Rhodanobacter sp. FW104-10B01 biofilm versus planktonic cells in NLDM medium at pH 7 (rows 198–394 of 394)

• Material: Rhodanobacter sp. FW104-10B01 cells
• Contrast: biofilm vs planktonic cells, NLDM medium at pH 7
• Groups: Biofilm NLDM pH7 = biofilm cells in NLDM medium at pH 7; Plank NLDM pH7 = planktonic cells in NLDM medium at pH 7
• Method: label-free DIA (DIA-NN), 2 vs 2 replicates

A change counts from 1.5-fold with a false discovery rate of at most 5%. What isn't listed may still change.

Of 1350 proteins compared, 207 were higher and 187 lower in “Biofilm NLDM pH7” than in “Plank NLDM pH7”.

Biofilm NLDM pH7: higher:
{"id": "pilE_3", "accession": "FHOMJJCM_00922", "name": "Fimbrial protein", "fold_change": "2.8x"}
{"id": "FHOMJJCM_01600", "accession": "FHOMJJCM_01600", "name": "hypothetical protein", "fold_change": "2.8x"}
{"id": "FHOMJJCM_02810", "accession": "FHOMJJCM_02810", "name": "hypothetical protein", "fold_change": "2.7x"}
{"id": "cspA_2", "accession": "FHOMJJCM_02339", "name": "Major cold shock protein CspA", "fold_change": "2.7x"}
{"id": "FHOMJJCM_00583", "accession": "FHOMJJCM_00583", "name": "hypothetical protein", "fold_change": "2.7x"}
{"id": "pgaC", "accession": "FHOMJJCM_01873", "name": "Poly-beta-1,6-N-acetyl-D-glucosamine synthase", "fold_change": "2.7x"}
{"id": "FHOMJJCM_03256", "accession": "FHOMJJCM_03256", "name": "hypothetical protein", "fold_change": "2.7x"}
{"id": "FHOMJJCM_01159", "accession": "FHOMJJCM_01159", "name": "hypothetical protein", "fold_change": "2.6x"}
{"id": "vapC", "accession": "FHOMJJCM_00910", "name": "tRNA(fMet)-specific endonuclease VapC", "fold_change": "2.6x"}
{"id": "FHOMJJCM_01909", "accession": "FHOMJJCM_01909", "name": "hypothetical protein", "fold_change": "2.6x"}
{"id": "dsbA_1", "accession": "FHOMJJCM_00253", "name": "Thiol:disulfide interchange protein DsbA", "fold_change": "2.6x"}
{"id": "glk_2", "accession": "FHOMJJCM_03119", "name": "Glucokinase", "fold_change": "2.6x"}
{"id": "lepB", "accession": "FHOMJJCM_01910", "name": "Signal peptidase I", "fold_change": "2.6x"}
{"id": "narJ", "accession": "FHOMJJCM_02495", "name": "Nitrate reductase molybdenum cofactor assembly chaperone NarJ", "fold_change": "2.6x"}
{"id": "FHOMJJCM_01485", "accession": "FHOMJJCM_01485", "name": "18 kDa heat shock protein", "fold_change": "2.5x"}
{"id": "FHOMJJCM_00153", "accession": "FHOMJJCM_00153", "name": "Sulfide-quinone reductase", "fold_change": "2.5x"}
{"id": "FHOMJJCM_01320", "accession": "FHOMJJCM_01320", "name": "hypothetical protein", "fold_change": "2.5x"}
{"id": "FHOMJJCM_03165", "accession": "FHOMJJCM_03165", "name": "hypothetical protein", "fold_change": "2.4x"}
{"id": "pepN_2", "accession": "FHOMJJCM_00746", "name": "Aminopeptidase N", "fold_change": "2.3x"}
{"id": "chrR_1", "accession": "FHOMJJCM_00092", "name": "Chromate reductase", "fold_change": "2.3x"}
{"id": "fadE_2", "accession": "FHOMJJCM_02164", "name": "putative acyl-CoA dehydrogenase", "fold_change": "2.3x"}
{"id": "mdh", "accession": "FHOMJJCM_01538", "name": "Malate dehydrogenase", "fold_change": "2.3x"}
{"id": "FHOMJJCM_03093", "accession": "FHOMJJCM_03093", "name": "hypothetical protein", "fold_change": "2.3x"}
{"id": "pstS", "accession": "FHOMJJCM_01591", "name": "Phosphate-binding protein PstS", "fold_change": "2.3x"}
{"id": "FHOMJJCM_00530", "accession": "FHOMJJCM_00530", "name": "hypothetical protein", "fold_change": "2.2x"}
{"id": "ddl", "accession": "FHOMJJCM_02841", "name": "D-alanine--D-alanine ligase", "fold_change": "2.2x"}
{"id": "FHOMJJCM_02361", "accession": "FHOMJJCM_02361", "name": "hypothetical protein", "fold_change": "2.1x"}
{"id": "FHOMJJCM_02505", "accession": "FHOMJJCM_02505", "name": "hypothetical protein", "fold_change": "2.1x"}
{"id": "FHOMJJCM_02134", "accession": "FHOMJJCM_02134", "name": "hypothetical protein", "fold_change": "2.1x"}
{"id": "cheY", "accession": "FHOMJJCM_02578", "name": "Chemotaxis protein CheY", "fold_change": "2.1x"}
{"id": "moeA", "accession": "FHOMJJCM_02502", "name": "Molybdopterin molybdenumtransferase", "fold_change": "2.1x"}
{"id": "prpC", "accession": "FHOMJJCM_01544", "name": "2-methylcitrate synthase", "fold_change": "2.1x"}
{"id": "tpx", "accession": "FHOMJJCM_00537", "name": "Thiol peroxidase", "fold_change": "2.1x"}
{"id": "fadA", "accession": "FHOMJJCM_01668", "name": "3-ketoacyl-CoA thiolase", "fold_change": "2.1x"}
{"id": "FHOMJJCM_03205", "accession": "FHOMJJCM_03205", "name": "hypothetical protein", "fold_change": "2.1x"}
{"id": "glmS_2", "accession": "FHOMJJCM_00557", "name": "Glutamine--fructose-6-phosphate aminotransferase [isomerizing]", "fold_change": "2.1x"}
{"id": "nadE", "accession": "FHOMJJCM_00704", "name": "Glutamine-dependent NAD(+) synthetase", "fold_change": "2.1x"}
{"id": "scoA", "accession": "FHOMJJCM_00882", "name": "putative succinyl-CoA:3-ketoacid coenzyme A transferase subunit A", "fold_change": "2.1x"}
{"id": "fusA_1", "accession": "FHOMJJCM_00631", "name": "Elongation factor G 1", "fold_change": "2.1x"}
{"id": "petC", "accession": "FHOMJJCM_02540", "name": "Cytochrome c1", "fold_change": "2.1x"}
{"id": "aniA_2", "accession": "FHOMJJCM_03244", "name": "Copper-containing nitrite reductase", "fold_change": "2x"}
{"id": "btuB_5", "accession": "FHOMJJCM_00888", "name": "Vitamin B12 transporter BtuB", "fold_change": "2x"}
{"id": "FHOMJJCM_00366", "accession": "FHOMJJCM_00366", "name": "hypothetical protein", "fold_change": "2x"}
{"id": "dapE_1", "accession": "FHOMJJCM_00627", "name": "putative succinyl-diaminopimelate desuccinylase", "fold_change": "2x"}
{"id": "ycdF_1", "accession": "FHOMJJCM_00378", "name": "Glucose 1-dehydrogenase 2", "fold_change": "2x"}
{"id": "sspA_2", "accession": "FHOMJJCM_02539", "name": "Stringent starvation protein A", "fold_change": "2x"}
{"id": "FHOMJJCM_02276", "accession": "FHOMJJCM_02276", "name": "hypothetical protein", "fold_change": "2x"}
{"id": "FHOMJJCM_00766", "accession": "FHOMJJCM_00766", "name": "hypothetical protein", "fold_change": "2x"}
{"id": "FHOMJJCM_01066", "accession": "FHOMJJCM_01066", "name": "hypothetical protein", "fold_change": "2x"}
{"id": "sdhA_2", "accession": "FHOMJJCM_02065", "name": "Succinate dehydrogenase flavoprotein subunit", "fold_change": "1.9x"}
{"id": "FHOMJJCM_01252", "accession": "FHOMJJCM_01252", "name": "hypothetical protein", "fold_change": "1.9x"}
{"id": "argD", "accession": "FHOMJJCM_01059", "name": "Acetylornithine/succinyldiaminopimelate aminotransferase", "fold_change": "1.9x"}
{"id": "FHOMJJCM_03106", "accession": "FHOMJJCM_03106", "name": "putative CtpA-like serine protease", "fold_change": "1.9x"}
{"id": "ywaD", "accession": "FHOMJJCM_02910", "name": "Aminopeptidase YwaD", "fold_change": "1.9x"}
{"id": "dmdC", "accession": "FHOMJJCM_02799", "name": "3-methylmercaptopropionyl-CoA dehydrogenase", "fold_change": "1.9x"}
{"id": "FHOMJJCM_02221", "accession": "FHOMJJCM_02221", "name": "hypothetical protein", "fold_change": "1.9x"}
{"id": "FHOMJJCM_01903", "accession": "FHOMJJCM_01903", "name": "hypothetical protein", "fold_change": "1.9x"}
{"id": "yknY_1", "accession": "FHOMJJCM_00809", "name": "putative ABC transporter ATP-binding protein YknY", "fold_change": "1.9x"}
{"id": "phaB_2", "accession": "FHOMJJCM_02331", "name": "Acetoacetyl-CoA reductase", "fold_change": "1.9x"}
{"id": "FHOMJJCM_03090", "accession": "FHOMJJCM_03090", "name": "hypothetical protein", "fold_change": "1.9x"}
{"id": "emrA_1", "accession": "FHOMJJCM_00144", "name": "Multidrug export protein EmrA", "fold_change": "1.9x"}
{"id": "hpf", "accession": "FHOMJJCM_02722", "name": "Ribosome hibernation promoting factor", "fold_change": "1.9x"}
{"id": "acs", "accession": "FHOMJJCM_01539", "name": "Acetyl-coenzyme A synthetase", "fold_change": "1.9x"}
{"id": "FHOMJJCM_01537", "accession": "FHOMJJCM_01537", "name": "Aspartate aminotransferase", "fold_change": "1.9x"}
{"id": "ohrB", "accession": "FHOMJJCM_02155", "name": "Organic hydroperoxide resistance protein OhrB", "fold_change": "1.9x"}
{"id": "mlaC", "accession": "FHOMJJCM_02939", "name": "putative phospholipid-binding protein MlaC", "fold_change": "1.8x"}
{"id": "fadN", "accession": "FHOMJJCM_01667", "name": "putative 3-hydroxyacyl-CoA dehydrogenase", "fold_change": "1.8x"}
{"id": "cysS", "accession": "FHOMJJCM_01207", "name": "Cysteine--tRNA ligase", "fold_change": "1.8x"}
{"id": "hemL", "accession": "FHOMJJCM_00382", "name": "Glutamate-1-semialdehyde 2,1-aminomutase", "fold_change": "1.8x"}
{"id": "FHOMJJCM_00290", "accession": "FHOMJJCM_00290", "name": "hypothetical protein", "fold_change": "1.8x"}
{"id": "nuoB", "accession": "FHOMJJCM_01457", "name": "NADH-quinone oxidoreductase subunit B", "fold_change": "1.7x"}
{"id": "nqo2", "accession": "FHOMJJCM_01460", "name": "NADH-quinone oxidoreductase chain 2", "fold_change": "1.7x"}
{"id": "FHOMJJCM_02626", "accession": "FHOMJJCM_02626", "name": "hypothetical protein", "fold_change": "1.7x"}
{"id": "atpF", "accession": "FHOMJJCM_03361", "name": "ATP synthase subunit b", "fold_change": "1.7x"}
{"id": "FHOMJJCM_00554", "accession": "FHOMJJCM_00554", "name": "hypothetical protein", "fold_change": "1.7x"}
{"id": "hppA", "accession": "FHOMJJCM_00370", "name": "K(+)-insensitive pyrophosphate-energized proton pump", "fold_change": "1.7x"}
{"id": "walR", "accession": "FHOMJJCM_01487", "name": "Transcriptional regulatory protein WalR", "fold_change": "1.7x"}
{"id": "pepO_2", "accession": "FHOMJJCM_01116", "name": "Neutral endopeptidase", "fold_change": "1.7x"}
{"id": "pyrB", "accession": "FHOMJJCM_00854", "name": "Aspartate carbamoyltransferase", "fold_change": "1.7x"}
{"id": "FHOMJJCM_02557", "accession": "FHOMJJCM_02557", "name": "hypothetical protein", "fold_change": "1.7x"}
{"id": "rpiA", "accession": "FHOMJJCM_02962", "name": "Ribose-5-phosphate isomerase A", "fold_change": "1.7x"}
{"id": "slp_1", "accession": "FHOMJJCM_01289", "name": "Outer membrane protein slp", "fold_change": "1.6x"}
{"id": "FHOMJJCM_00546", "accession": "FHOMJJCM_00546", "name": "hypothetical protein", "fold_change": "1.6x"}
{"id": "gltX", "accession": "FHOMJJCM_01353", "name": "Glutamate--tRNA ligase", "fold_change": "1.6x"}
{"id": "hemB", "accession": "FHOMJJCM_03118", "name": "Delta-aminolevulinic acid dehydratase", "fold_change": "1.6x"}
{"id": "prpB_1", "accession": "FHOMJJCM_01543", "name": "2-methylisocitrate lyase", "fold_change": "1.6x"}
{"id": "btuB_4", "accession": "FHOMJJCM_00698", "name": "Vitamin B12 transporter BtuB", "fold_change": "1.6x"}
{"id": "aarA_2", "accession": "FHOMJJCM_02929", "name": "Citrate synthase", "fold_change": "1.6x"}
{"id": "degQ", "accession": "FHOMJJCM_01912", "name": "Periplasmic pH-dependent serine endoprotease DegQ", "fold_change": "1.6x"}
{"id": "etfB", "accession": "FHOMJJCM_00590", "name": "Electron transfer flavoprotein subunit beta", "fold_change": "1.6x"}
{"id": "FHOMJJCM_02923", "accession": "FHOMJJCM_02923", "name": "hypothetical protein", "fold_change": "1.6x"}
{"id": "mlaD", "accession": "FHOMJJCM_02940", "name": "putative phospholipid ABC transporter-binding protein MlaD", "fold_change": "1.6x"}
{"id": "lapB_1", "accession": "FHOMJJCM_00005", "name": "Lipopolysaccharide assembly protein B", "fold_change": "1.6x"}
{"id": "speE", "accession": "FHOMJJCM_03467", "name": "Polyamine aminopropyltransferase", "fold_change": "1.6x"}
{"id": "acn", "accession": "FHOMJJCM_01525", "name": "Aconitate hydratase A", "fold_change": "1.6x"}
{"id": "gapA", "accession": "FHOMJJCM_00541", "name": "Glyceraldehyde-3-phosphate dehydrogenase A", "fold_change": "1.6x"}
{"id": "aroH", "accession": "FHOMJJCM_01002", "name": "Phospho-2-dehydro-3-deoxyheptonate aldolase", "fold_change": "1.5x"}
{"id": "exbD_2", "accession": "FHOMJJCM_00009", "name": "Biopolymer transport protein ExbD", "fold_change": "1.5x"}
{"id": "FHOMJJCM_02751", "accession": "FHOMJJCM_02751", "name": "hypothetical protein", "fold_change": "1.5x"}
{"id": "pdxH", "accession": "FHOMJJCM_00842", "name": "Pyridoxine/pyridoxamine 5'-phosphate oxidase", "fold_change": "1.5x"}
{"id": "ahcY", "accession": "FHOMJJCM_02879", "name": "Adenosylhomocysteinase", "fold_change": "1.5x"}
{"id": "hemN_1", "accession": "FHOMJJCM_00531", "name": "Oxygen-independent coproporphyrinogen III oxidase", "fold_change": "1.5x"}
{"id": "clpP", "accession": "FHOMJJCM_01954", "name": "ATP-dependent Clp protease proteolytic subunit", "fold_change": "1.5x"}
{"id": "suhB", "accession": "FHOMJJCM_02703", "name": "Inositol-1-monophosphatase", "fold_change": "1.5x"}
{"id": "atpC", "accession": "FHOMJJCM_03356", "name": "ATP synthase epsilon chain", "fold_change": "1.5x"}
{"id": "kdsD_1", "accession": "FHOMJJCM_00606", "name": "Arabinose 5-phosphate isomerase KdsD", "fold_change": "1.5x"}

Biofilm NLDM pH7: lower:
{"id": "FHOMJJCM_01122", "accession": "FHOMJJCM_01122", "protein": "putative type I restriction enzymeP M protein", "fold_change": "2.7x"}
{"id": "nylB", "accession": "FHOMJJCM_01883", "protein": "6-aminohexanoate-dimer hydrolase", "fold_change": "2.7x"}
{"id": "spoT", "accession": "FHOMJJCM_02935", "protein": "Guanosine-3',5'-bis(diphosphate) 3'-pyrophosphohydrolase", "fold_change": "2.7x"}
{"id": "der_1", "accession": "FHOMJJCM_01659", "protein": "", "fold_change": "2.7x"}
{"id": "ychF", "accession": "FHOMJJCM_00955", "protein": "Ribosome-binding ATPase YchF", "fold_change": "2.6x"}
{"id": "FHOMJJCM_03269", "accession": "FHOMJJCM_03269", "protein": "hypothetical protein", "fold_change": "2.6x"}
{"id": "fyuA_1", "accession": "FHOMJJCM_00169", "protein": "Pesticin receptor", "fold_change": "2.6x"}
{"id": "FHOMJJCM_00457", "accession": "FHOMJJCM_00457", "protein": "hypothetical protein", "fold_change": "2.6x"}
{"id": "fliM", "accession": "FHOMJJCM_02589", "protein": "Flagellar motor switch protein FliM", "fold_change": "2.5x"}
{"id": "bcp_3", "accession": "FHOMJJCM_02279", "protein": "Putative peroxiredoxin bcp", "fold_change": "2.5x"}
{"id": "FHOMJJCM_02070", "accession": "FHOMJJCM_02070", "protein": "hypothetical protein", "fold_change": "2.5x"}
{"id": "secY", "accession": "FHOMJJCM_00995", "protein": "Protein translocase subunit SecY", "fold_change": "2.5x"}
{"id": "FHOMJJCM_03576", "accession": "FHOMJJCM_03576", "protein": "hypothetical protein", "fold_change": "2.5x"}
{"id": "rpmG", "accession": "FHOMJJCM_03128", "protein": "50S ribosomal protein L33", "fold_change": "2.5x"}
{"id": "FHOMJJCM_02620", "accession": "FHOMJJCM_02620", "protein": "hypothetical protein", "fold_change": "2.5x"}
{"id": "calB", "accession": "FHOMJJCM_00270", "protein": "Coniferyl aldehyde dehydrogenase", "fold_change": "2.5x"}
{"id": "prmB", "accession": "FHOMJJCM_01336", "protein": "50S ribosomal protein L3 glutamine methyltransferase", "fold_change": "2.5x"}
{"id": "mltG", "accession": "FHOMJJCM_01450", "protein": "Endolytic murein transglycosylase", "fold_change": "2.4x"}
{"id": "rpsM", "accession": "FHOMJJCM_00996", "protein": "30S ribosomal protein S13", "fold_change": "2.4x"}
{"id": "cheV", "accession": "FHOMJJCM_02615", "protein": "Chemotaxis protein CheV", "fold_change": "2.4x"}
{"id": "dnaA", "accession": "FHOMJJCM_00001", "protein": "Chromosomal replication initiator protein DnaA", "fold_change": "2.4x"}
{"id": "glk_1", "accession": "FHOMJJCM_00160", "protein": "Glucokinase", "fold_change": "2.3x"}
{"id": "cheR", "accession": "FHOMJJCM_02563", "protein": "Chemotaxis protein methyltransferase", "fold_change": "2.3x"}
{"id": "glmU", "accession": "FHOMJJCM_03354", "protein": "Bifunctional protein GlmU", "fold_change": "2.3x"}
{"id": "FHOMJJCM_03189", "accession": "FHOMJJCM_03189", "protein": "hypothetical protein", "fold_change": "2.2x"}
{"id": "FHOMJJCM_01438", "accession": "FHOMJJCM_01438", "protein": "hypothetical protein", "fold_change": "2.2x"}
{"id": "dnaX", "accession": "FHOMJJCM_01430", "protein": "DNA polymerase III subunit tau", "fold_change": "2.2x"}
{"id": "ftsK", "accession": "FHOMJJCM_01852", "protein": "DNA translocase FtsK", "fold_change": "2.2x"}
{"id": "coaBC", "accession": "FHOMJJCM_03460", "protein": "Coenzyme A biosynthesis bifunctional protein CoaBC", "fold_change": "2.2x"}
{"id": "fitB", "accession": "FHOMJJCM_02987", "protein": "Toxin FitB", "fold_change": "2.2x"}
{"id": "FHOMJJCM_03539", "accession": "FHOMJJCM_03539", "protein": "hypothetical protein", "fold_change": "2.1x"}
{"id": "ilvE_2", "accession": "FHOMJJCM_03229", "protein": "Branched-chain-amino-acid aminotransferase", "fold_change": "2.1x"}
{"id": "creB", "accession": "FHOMJJCM_03015", "protein": "Transcriptional regulatory protein CreB", "fold_change": "2.1x"}
{"id": "FHOMJJCM_02569", "accession": "FHOMJJCM_02569", "protein": "hypothetical protein", "fold_change": "2.1x"}
{"id": "FHOMJJCM_02281", "accession": "FHOMJJCM_02281", "protein": "hypothetical protein", "fold_change": "2.1x"}
{"id": "FHOMJJCM_02285", "accession": "FHOMJJCM_02285", "protein": "hypothetical protein", "fold_change": "2.1x"}
{"id": "fbp_2", "accession": "FHOMJJCM_02121", "protein": "FK506-binding protein", "fold_change": "2.1x"}
{"id": "yvoA", "accession": "FHOMJJCM_00126", "protein": "HTH-type transcriptional repressor YvoA", "fold_change": "2x"}
{"id": "pyrE_2", "accession": "FHOMJJCM_03456", "protein": "Orotate phosphoribosyltransferase", "fold_change": "2x"}
{"id": "iorB", "accession": "FHOMJJCM_02775", "protein": "Isoquinoline 1-oxidoreductase subunit beta", "fold_change": "2x"}
{"id": "gyrA", "accession": "FHOMJJCM_01481", "protein": "DNA gyrase subunit A", "fold_change": "2x"}
{"id": "ccmH_2", "accession": "FHOMJJCM_02089", "protein": "Cytochrome c-type biogenesis protein CcmH", "fold_change": "2x"}
{"id": "sodB", "accession": "FHOMJJCM_02531", "protein": "Superoxide dismutase", "fold_change": "2x"}
{"id": "FHOMJJCM_03475", "accession": "FHOMJJCM_03475", "protein": "hypothetical protein", "fold_change": "2x"}
{"id": "FHOMJJCM_00048", "accession": "FHOMJJCM_00048", "protein": "hypothetical protein", "fold_change": "2x"}
{"id": "ilvC", "accession": "FHOMJJCM_03234", "protein": "Ketol-acid reductoisomerase (NADP(+))", "fold_change": "2x"}
{"id": "uvrA", "accession": "FHOMJJCM_02252", "protein": "UvrABC system protein A", "fold_change": "1.9x"}
{"id": "rluB_1", "accession": "FHOMJJCM_01519", "protein": "Ribosomal large subunit pseudouridine synthase B", "fold_change": "1.9x"}
{"id": "rutE", "accession": "FHOMJJCM_00350", "protein": "putative malonic semialdehyde reductase RutE", "fold_change": "1.9x"}
{"id": "adoK", "accession": "FHOMJJCM_00393", "protein": "Adenosine kinase", "fold_change": "1.9x"}
{"id": "alaA", "accession": "FHOMJJCM_03065", "protein": "Glutamate-pyruvate aminotransferase AlaA", "fold_change": "1.9x"}
{"id": "aroA", "accession": "FHOMJJCM_01604", "protein": "3-phosphoshikimate 1-carboxyvinyltransferase", "fold_change": "1.9x"}
{"id": "tesB", "accession": "FHOMJJCM_02383", "protein": "Acyl-CoA thioesterase 2", "fold_change": "1.9x"}
{"id": "bdlA", "accession": "FHOMJJCM_02616", "protein": "Biofilm dispersion protein BdlA", "fold_change": "1.9x"}
{"id": "FHOMJJCM_00267", "accession": "FHOMJJCM_00267", "protein": "hypothetical protein", "fold_change": "1.9x"}
{"id": "htpX_2", "accession": "FHOMJJCM_02329", "protein": "Protease HtpX", "fold_change": "1.9x"}
{"id": "pal", "accession": "FHOMJJCM_00724", "protein": "Peptidoglycan-associated lipoprotein", "fold_change": "1.9x"}
{"id": "pdhB", "accession": "FHOMJJCM_00522", "protein": "Pyruvate dehydrogenase E1 component subunit beta", "fold_change": "1.9x"}
{"id": "drrA_1", "accession": "FHOMJJCM_00295", "protein": "Daunorubicin/doxorubicin resistance ATP-binding protein DrrA", "fold_change": "1.8x"}
{"id": "cheW_3", "accession": "FHOMJJCM_02573", "protein": "Chemotaxis protein CheW", "fold_change": "1.8x"}
{"id": "algC", "accession": "FHOMJJCM_03458", "protein": "Phosphomannomutase/phosphoglucomutase", "fold_change": "1.8x"}
{"id": "argF'", "accession": "FHOMJJCM_01209", "protein": "N-acetylornithine carbamoyltransferase", "fold_change": "1.7x"}
{"id": "rplQ", "accession": "FHOMJJCM_01000", "protein": "50S ribosomal protein L17", "fold_change": "1.7x"}
{"id": "fliA", "accession": "FHOMJJCM_02579", "protein": "RNA polymerase sigma factor FliA", "fold_change": "1.7x"}
{"id": "grxC", "accession": "FHOMJJCM_02286", "protein": "Glutaredoxin 3", "fold_change": "1.7x"}
{"id": "rpoD", "accession": "FHOMJJCM_00234", "protein": "RNA polymerase sigma factor RpoD", "fold_change": "1.7x"}
{"id": "FHOMJJCM_01593", "accession": "FHOMJJCM_01593", "protein": "hypothetical protein", "fold_change": "1.7x"}
{"id": "pepA_2", "accession": "FHOMJJCM_02816", "protein": "putative cytosol aminopeptidase", "fold_change": "1.6x"}
{"id": "FHOMJJCM_00006", "accession": "FHOMJJCM_00006", "protein": "hypothetical protein", "fold_change": "1.6x"}
{"id": "petA", "accession": "FHOMJJCM_02542", "protein": "Ubiquinol-cytochrome c reductase iron-sulfur subunit", "fold_change": "1.6x"}
{"id": "rpsP", "accession": "FHOMJJCM_01190", "protein": "30S ribosomal protein S16", "fold_change": "1.6x"}
{"id": "metC", "accession": "FHOMJJCM_00566", "protein": "Cystathionine beta-lyase", "fold_change": "1.6x"}
{"id": "eda", "accession": "FHOMJJCM_00122", "protein": "KHG/KDPG aldolase", "fold_change": "1.6x"}
{"id": "wecD", "accession": "FHOMJJCM_00578", "protein": "dTDP-fucosamine acetyltransferase", "fold_change": "1.6x"}
{"id": "pilQ", "accession": "FHOMJJCM_02922", "protein": "Type IV pilus biogenesis and competence protein PilQ", "fold_change": "1.6x"}
{"id": "FHOMJJCM_00569", "accession": "FHOMJJCM_00569", "protein": "putative S-adenosylmethionine-dependent methyltransferase/MSMEI_2290", "fold_change": "1.6x"}
{"id": "nrdZ", "accession": "FHOMJJCM_00414", "protein": "Vitamin B12-dependent ribonucleoside-diphosphate reductase", "fold_change": "1.6x"}
{"id": "rlmD", "accession": "FHOMJJCM_01902", "protein": "23S rRNA (uracil(1939)-C(5))-methyltransferase RlmD", "fold_change": "1.6x"}
{"id": "zwf", "accession": "FHOMJJCM_00125", "protein": "Glucose-6-phosphate 1-dehydrogenase", "fold_change": "1.6x"}
{"id": "FHOMJJCM_02944", "accession": "FHOMJJCM_02944", "protein": "hypothetical protein", "fold_change": "1.6x"}
{"id": "dapb2_1", "accession": "FHOMJJCM_01553", "protein": "Dipeptidyl aminopeptidase BII", "fold_change": "1.6x"}
{"id": "rpsO", "accession": "FHOMJJCM_01476", "protein": "30S ribosomal protein S15", "fold_change": "1.6x"}
{"id": "bepA_12", "accession": "FHOMJJCM_03072", "protein": "Beta-barrel assembly-enhancing protease", "fold_change": "1.5x"}
{"id": "edd", "accession": "FHOMJJCM_00123", "protein": "Phosphogluconate dehydratase", "fold_change": "1.5x"}
{"id": "hflC_1", "accession": "FHOMJJCM_00822", "protein": "Modulator of FtsH protease HflC", "fold_change": "1.5x"}
{"id": "cheA_2", "accession": "FHOMJJCM_02576", "protein": "Chemotaxis protein CheA", "fold_change": "1.5x"}
{"id": "rdgC", "accession": "FHOMJJCM_03159", "protein": "Recombination-associated protein RdgC", "fold_change": "1.5x"}
{"id": "infC", "accession": "FHOMJJCM_01046", "protein": "Translation initiation factor IF-3", "fold_change": "1.5x"}
{"id": "rpmA", "accession": "FHOMJJCM_02249", "protein": "50S ribosomal protein L27", "fold_change": "1.5x"}
{"id": "nrdA", "accession": "FHOMJJCM_03186", "protein": "Ribonucleoside-diphosphate reductase 1 subunit alpha", "fold_change": "1.5x"}
{"id": "maeB", "accession": "FHOMJJCM_03062", "protein": "NADP-dependent malic enzyme", "fold_change": "1.5x"}